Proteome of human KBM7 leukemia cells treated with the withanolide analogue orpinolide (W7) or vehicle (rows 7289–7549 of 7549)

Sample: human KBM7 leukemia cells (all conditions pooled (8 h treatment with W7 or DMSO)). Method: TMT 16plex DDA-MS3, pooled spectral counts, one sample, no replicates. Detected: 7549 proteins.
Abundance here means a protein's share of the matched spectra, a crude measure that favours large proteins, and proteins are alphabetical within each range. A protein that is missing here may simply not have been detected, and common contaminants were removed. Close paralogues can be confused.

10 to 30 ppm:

| Symbol | Description |
| --- | --- |
| ABCD4 | Lysosomal cobalamin transporter ABCD4 |
| ABHD15 | Protein ABHD15 |
| ADCY6 | Adenylate cyclase type 6 |
| ADCY9 | Adenylate cyclase type 9 |
| ADGRA2 | Adhesion G protein-coupled receptor A2 |
| AEN | Apoptosis-enhancing nuclease |
| AGPAT1 | 1-acyl-sn-glycerol-3-phosphate acyltransferase alpha |
| AGPAT4 | 1-acyl-sn-glycerol-3-phosphate acyltransferase delta |
| AHI1 | Jouberin |
| ANKRD10 | Ankyrin repeat domain-containing protein 10 |
| ANKRD16 | Ankyrin repeat domain-containing protein 16 |
| ANKRD26 | Ankyrin repeat domain-containing protein 26 |
| ANO8 | Anoctamin-8 |
| APOL3 | Apolipoprotein L3 |
| ARHGAP10 | Rho GTPase-activating protein 10 |
| ARHGEF39 | Rho guanine nucleotide exchange factor 39 |
| ASNSD1 | Asparagine synthetase domain-containing protein 1 |
| ATG4D | Cysteine protease ATG4D |
| ATP9A | Probable phospholipid-transporting ATPase IIA |
| BBC3 | Bcl-2-binding component 3, isoforms 1/2 |
| BBS1 | BBSome complex member BBS1 |
| BCKDK | Branched-chain alpha-ketoacid dehydrogenase kinase |
| BORA | Protein aurora borealis |
| C1orf43 | Protein C1orf43 |
| C7orf25 | UPF0415 protein C7orf25 |
| CABLES1 | CDK5 and ABL1 enzyme substrate 1 |
| CACNA2D2 | Voltage-dependent calcium channel subunit alpha-2/delta-2 |
| CAMKK1 | Calcium/calmodulin-dependent protein kinase kinase 1 |
| CAMKMT | Calmodulin-lysine N-methyltransferase |
| CARD6 | Caspase recruitment domain-containing protein 6 |
| CASZ1 | Zinc finger protein castor homolog 1 |
| CBARP | Voltage-dependent calcium channel beta subunit-associated regulatory protein |
| CBLB | E3 ubiquitin-protein ligase CBL-B |
| CCDC28A | Coiled-coil domain-containing protein 28A |
| CCDC71L | Coiled-coil domain-containing protein 71L |
| CCNE2 | G1/S-specific cyclin-E2 |
| CDK17 | Cyclin-dependent kinase 17 |
| CDK8 | Cyclin-dependent kinase 8 |
| CEP20 | Centrosomal protein 20 |
| CEP68 | Centrosomal protein of 68 kDa |
| CEP70 | Centrosomal protein of 70 kDa |
| CES3 | Carboxylesterase 3 |
| CINP | Cyclin-dependent kinase 2-interacting protein |
| COMTD1 | Catechol O-methyltransferase domain-containing protein 1 |
| CRAMP1 | Protein cramped-like |
| CRTC3 | CREB-regulated transcription coactivator 3 |
| CYP2U1 | Cytochrome P450 2U1 |
| DBF4 | Protein DBF4 homolog A |
| DCAF4 | DDB1- and CUL4-associated factor 4 |
| DENND6A | Protein DENND6A |
| DET1 | DET1 homolog |
| DGKH | Diacylglycerol kinase eta |
| DHDDS | Dehydrodolichyl diphosphate synthase complex subunit DHDDS |
| DHRS11 | Dehydrogenase/reductase SDR family member 11 |
| DISC1 | Disrupted in schizophrenia 1 protein |
| DNAJB2 | DnaJ homolog subfamily B member 2 |
| DTWD1 | tRNA-uridine aminocarboxypropyltransferase 1 |
| DYNC2LI1 | Cytoplasmic dynein 2 light intermediate chain 1 |
| E2F3 | Transcription factor E2F3 |
| E2F8 | Transcription factor E2F8 |
| EDEM2 | ER degradation-enhancing alpha-mannosidase-like protein 2 |
| EEPD1 | Endonuclease/exonuclease/phosphatase family domain-containing protein 1 |
| ENSEMBL:ENSBTAP00000016046 | (Bos taurus) similar to fibulin-1 C isoform 1 |
| ENTPD4 | Ectonucleoside triphosphate diphosphohydrolase 4 |
| EPHB3 | Ephrin type-B receptor 3 |
| EURL | Protein EURL homolog |
| EXOC6B | Exocyst complex component 6B |
| FAM118A | Protein FAM118A |
| FAM219A | Protein FAM219A |
| FAM234A | Protein FAM234A |
| FAM241A | Uncharacterized protein FAM241A |
| FANCA | Fanconi anemia group A protein |
| FBXL12 | F-box/LRR-repeat protein 12 |
| FBXL18 | F-box/LRR-repeat protein 18 |
| FBXL19 | F-box/LRR-repeat protein 19 |
| FBXL4 | F-box/LRR-repeat protein 4 |
| FBXW5 | F-box/WD repeat-containing protein 5 |
| FDXACB1 | Ferredoxin-fold anticodon-binding domain-containing protein 1 |
| FERMT2 | Fermitin family homolog 2 |
| FGF13 | Fibroblast growth factor 13 |
| FIRRM | FIGNL1-interacting regulator of recombination and mitosis |
| FOXJ2 | Forkhead box protein J2 |
| FOXN3 | Forkhead box protein N3 |
| FOXO1 | Forkhead box protein O1 |
| FOXP2 | Forkhead box protein P2 |
| FPGT | Fucose-1-phosphate guanylyltransferase |
| FRRS1 | Ferric-chelate reductase 1 |
| FTSJ1 | tRNA (cytidine(32)/guanosine(34)-2'-O)-methyltransferase |
| GAB3 | GRB2-associated-binding protein 3 |
| GALM | Galactose mutarotase |
| GDE1 | Glycerophosphodiester phosphodiesterase 1 |
| GDPD1 | Lysophospholipase D GDPD1 |
| GDPGP1 | GDP-D-glucose phosphorylase 1 |
| GIMAP1 | GTPase IMAP family member 1 |
| GIMAP6 | GTPase IMAP family member 6 |
| GNPDA2 | Glucosamine-6-phosphate deaminase 2 |
| GPATCH3 | G patch domain-containing protein 3 |
| GPR108 | Protein GPR108 |
| GPR155 | Lysosomal cholesterol signaling protein |
| GPR180 | Integral membrane protein GPR180 |
| HAUS2 | HAUS augmin-like complex subunit 2 |
| HDHD2 | Haloacid dehalogenase-like hydrolase domain-containing protein 2 |
| HEXD | Hexosaminidase D |
| HMX3 | Homeobox protein HMX3 |
| HS6ST1 | Heparan-sulfate 6-O-sulfotransferase 1 |
| ICA1L | Islet cell autoantigen 1-like protein |
| ICMT | Protein-S-isoprenylcysteine O-methyltransferase |
| IFRD1 | Interferon-related developmental regulator 1 |
| ITGB7 | Integrin beta-7 |
| KATNBL1 | KATNB1-like protein 1 |
| KATNIP | Katanin-interacting protein |
| KBTBD4 | Kelch repeat and BTB domain-containing protein 4 |
| KCNQ5 | Potassium voltage-gated channel subfamily KQT member 5 |
| KCT2 | Keratinocyte-associated transmembrane protein 2 |
| KCTD12 | BTB/POZ domain-containing protein KCTD12 |
| KIAA1958 | Uncharacterized protein KIAA1958 |
| KIFAP3 | Kinesin-associated protein 3 |
| KLHL25 | Kelch-like protein 25 |
| KRBA1 | Protein KRBA1 |
| LATS2 | Serine/threonine-protein kinase LATS2 |
| LMF1 | Lipase maturation factor 1 |
| LRR1 | Leucine-rich repeat protein 1 |
| LYSMD3 | LysM and putative peptidoglycan-binding domain-containing protein 3 |
| LYST | Lysosomal-trafficking regulator |
| LZTR1 | Leucine-zipper-like transcriptional regulator 1 |
| MAF1 | Repressor of RNA polymerase III transcription MAF1 homolog |
| MAGED4 | Melanoma-associated antigen D4 |
| MAP2K7 | Dual specificity mitogen-activated protein kinase kinase 7 |
| MAPK11 | Mitogen-activated protein kinase 11 |
| MARCHF7 | E3 ubiquitin-protein ligase MARCHF7 |
| MBOAT1 | Membrane-bound glycerophospholipid O-acyltransferase 1 |
| MCF2L | Guanine nucleotide exchange factor DBS |
| MEAK7 | MTOR-associated protein MEAK7 |
| MED29 | Mediator of RNA polymerase II transcription subunit 29 |
| MEF2D | Myocyte-specific enhancer factor 2D |
| MEGF8 | Multiple epidermal growth factor-like domains protein 8 |
| METTL5 | rRNA N(6)-adenosine-methyltransferase METTL5 |
| MFSD1 | Lysosomal dipeptide transporter MFSD1 |
| MKNK2 | MAP kinase-interacting serine/threonine-protein kinase 2 |
| MMAA | Methylmalonic aciduria type A protein, mitochondrial |
| MOSPD3 | Motile sperm domain-containing protein 3 |
| MRGBP | MRG/MORF4L-binding protein |
| MRPL32 | Large ribosomal subunit protein bL32m |
| MYH11 | Myosin-11 |
| N4BP3 | NEDD4-binding protein 3 |
| NCF1C | Putative neutrophil cytosol factor 1C |
| NEK6 | Serine/threonine-protein kinase Nek6 |
| NEO1 | Neogenin |
| NMNAT3 | Nicotinamide/nicotinic acid mononucleotide adenylyltransferase 3 |
| NOCT | Nocturnin |
| NRAS | GTPase NRas |
| NRIP1 | Nuclear receptor-interacting protein 1 |
| NTRK1 | High affinity nerve growth factor receptor |
| NUS1 | Dehydrodolichyl diphosphate synthase complex subunit NUS1 |
| NXT1 | NTF2-related export protein 1 |
| OSBPL7 | Oxysterol-binding protein-related protein 7 |
| PAFAH2 | Platelet-activating factor acetylhydrolase 2, cytoplasmic |
| PARP16 | Protein mono-ADP-ribosyltransferase PARP16 |
| PARS2 | Probable proline--tRNA ligase, mitochondrial |
| PCGF6 | Polycomb group RING finger protein 6 |
| PER2 | Period circadian protein homolog 2 |
| PEX10 | Peroxisome biogenesis factor 10 |
| PHLPP2 | PH domain leucine-rich repeat-containing protein phosphatase 2 |
| PIGO | GPI ethanolamine phosphate transferase 3, catalytic subunit |
| PITPNM2 | Membrane-associated phosphatidylinositol transfer protein 2 |
| PLAU | Urokinase-type plasminogen activator |
| PLCD3 | 1-phosphatidylinositol 4,5-bisphosphate phosphodiesterase delta-3 |
| PLEKHF1 | Pleckstrin homology domain-containing family F member 1 |
| PLXNA3 | Plexin-A3 |
| POLD4 | DNA polymerase delta subunit 4 |
| POLG2 | DNA polymerase subunit gamma-2 |
| POMGNT1 | Protein O-linked-mannose beta-1,2-N-acetylglucosaminyltransferase 1 |
| POMP | Proteasome maturation protein |
| PRKAB2 | 5'-AMP-activated protein kinase subunit beta-2 |
| PSMC3IP | Homologous-pairing protein 2 homolog |
| RABAC1 | Prenylated Rab acceptor protein 1 |
| RASSF3 | Ras association domain-containing protein 3 |
| RBBP9 | Serine hydrolase RBBP9 |
| RDH10 | Retinol dehydrogenase 10 |
| RECK | Reversion-inducing cysteine-rich protein with Kazal motifs |
| RFK | Riboflavin kinase |
| RGPD3 | RanBP2-like and GRIP domain-containing protein 3 |
| RGS12 | Regulator of G-protein signaling 12 |
| RILP | Rab-interacting lysosomal protein |
| RIMKLB | Beta-citrylglutamate synthase B |
| RIOK3 | Serine/threonine-protein kinase RIO3 |
| RIT1 | GTP-binding protein Rit1 |
| RNF26 | E3 ubiquitin-protein ligase RNF26 |
| RNF8 | E3 ubiquitin-protein ligase RNF8 |
| ROGDI | Protein rogdi homolog |
| RPS6KC1 | Ribosomal protein S6 kinase delta-1 |
| RTKN | Rhotekin |
| RTN4RL2 | Reticulon-4 receptor-like 2 |
| S100A8 | Protein S100-A8 |
| SAMD9L | Sterile alpha motif domain-containing protein 9-like |
| SBF2 | Myotubularin-related protein 13 |
| SEZ6L2 | Seizure 6-like protein 2 |
| SGK3 | Serine/threonine-protein kinase Sgk3 |
| SH2B3 | SH2B adapter protein 3 |
| SHOX2 | Short stature homeobox protein 2 |
| SIGMAR1 | Sigma non-opioid intracellular receptor 1 |
| SIMC1 | SUMO-interacting motif-containing protein 1 |
| SIPA1L1 | Signal-induced proliferation-associated 1-like protein 1 |
| SKAP2 | Src kinase-associated phosphoprotein 2 |
| SLC25A46 | Mitochondrial outer membrane protein SLC25A46 |
| SLC39A8 | Metal cation symporter ZIP8 |
| SLC43A2 | Large neutral amino acids transporter small subunit 4 |
| SLC44A2 | Choline transporter-like protein 2 |
| SMPDL3B | Acid sphingomyelinase-like phosphodiesterase 3b |
| SNX20 | Sorting nexin-20 |
| SOBP | Sine oculis-binding protein homolog |
| SPATA2 | Spermatogenesis-associated protein 2 |
| SPRED2 | Sprouty-related, EVH1 domain-containing protein 2 |
| SPRYD3 | SPRY domain-containing protein 3 |
| SREK1IP1 | Protein SREK1IP1 |
| SRSF12 | Serine/arginine-rich splicing factor 12 |
| STMN3 | Stathmin-3 |
| TADA2B | Transcriptional adapter 2-beta |
| TAX1BP3 | Tax1-binding protein 3 |
| TBC1D10C | Carabin |
| TBCCD1 | TBCC domain-containing protein 1 |
| TDRD9 | ATP-dependent RNA helicase TDRD9 |
| TEDC2 | Tubulin epsilon and delta complex protein 2 |
| TET3 | Methylcytosine dioxygenase TET3 |
| TFEB | Transcription factor EB |
| TICAM1 | TIR domain-containing adapter molecule 1 |
| TINF2 | TERF1-interacting nuclear factor 2 |
| TLR2 | Toll-like receptor 2 |
| TLR9 | Toll-like receptor 9 |
| TMEM63A | Mechanosensitive cation channel TMEM63A |
| TNFAIP8L1 | Tumor necrosis factor alpha-induced protein 8-like protein 1 |
| TOP1MT | DNA topoisomerase I, mitochondrial |
| TRAPPC1 | Trafficking protein particle complex subunit 1 |
| TRAPPC14 | Trafficking protein particle complex subunit 14 |
| TRIM44 | Tripartite motif-containing protein 44 |
| TRIM7 | E3 ubiquitin-protein ligase TRIM7 |
| TSPOAP1 | Peripheral-type benzodiazepine receptor-associated protein 1 |
| TSR2 | Pre-rRNA-processing protein TSR2 homolog |
| TTC9 | Tetratricopeptide repeat protein 9A |
| TTYH2 | Protein tweety homolog 2 |
| TXNIP | Thioredoxin-interacting protein |
| TYW5 | tRNA wybutosine-synthesizing protein 5 |
| UBE2J2 | Ubiquitin-conjugating enzyme E2 J2 |
| UPRT | Uracil phosphoribosyltransferase homolog |
| USP12 | Ubiquitin carboxyl-terminal hydrolase 12 |
| VRK3 | Serine/threonine-protein kinase VRK3 |
| WDR19 | WD repeat-containing protein 19 |
| WFS1 | Wolframin |
| ZBTB39 | Zinc finger and BTB domain-containing protein 39 |
| ZBTB5 | Zinc finger and BTB domain-containing protein 5 |
| ZFAND2B | AN1-type zinc finger protein 2B |
| ZMAT3 | Zinc finger matrin-type protein 3 |
| ZNF101 | Zinc finger protein 101 |
| ZNF324 | Zinc finger protein 324A |
| ZNF417 | Zinc finger protein 417 |
| ZNF444 | Zinc finger protein 444 |
| ZNF483 | Zinc finger protein 483 |
| ZNF639 | Zinc finger protein 639 |
| ZNF689 | Zinc finger protein 689 |
| ZNF771 | Zinc finger protein 771 |
| ZNHIT1 | Zinc finger HIT domain-containing protein 1 |